Bos taurus THY1 (Thy-1 cell surface antigen) [Q3SX33]

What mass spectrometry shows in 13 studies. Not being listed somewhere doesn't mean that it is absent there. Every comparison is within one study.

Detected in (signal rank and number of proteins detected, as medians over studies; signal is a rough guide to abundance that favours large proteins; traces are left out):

milk somatic cells	rank 270 of 1500 (1 study)
myoblasts	rank 790 of 4800 (1 study)
cerebral cortex	rank 430 of 1200 (1 study)
anterior pituitary	rank 980 of 3800 (1 study)
vitreous humor	rank 640 of 1200 (1 study)
submandibular gland	rank 1300 of 3100 (1 study)
corpus luteum	rank 960 of 1700 (1 study)
testis	rank 1900 of 4400 (1 study)
rumen epithelium	rank 1900 of 3000 (1 study)

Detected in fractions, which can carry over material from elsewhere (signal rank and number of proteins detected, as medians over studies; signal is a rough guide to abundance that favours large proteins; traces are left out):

rod outer segments, membranes	rank 68 of 2900 (1 study)
seminal plasma, extracellular vesicles	rank 290 of 1800 (1 study)
uterine fluid, extracellular vesicles	rank 440 of 2100 (1 study)
heart, mitochondria	rank 680 of 3500 (1 study)

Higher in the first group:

conventional differentiation medium vs undifferentiated myoblasts in myoblast medium, in primary bovine myoblast lines derived from skeletal muscle and expanded in culture: 2× (n=2)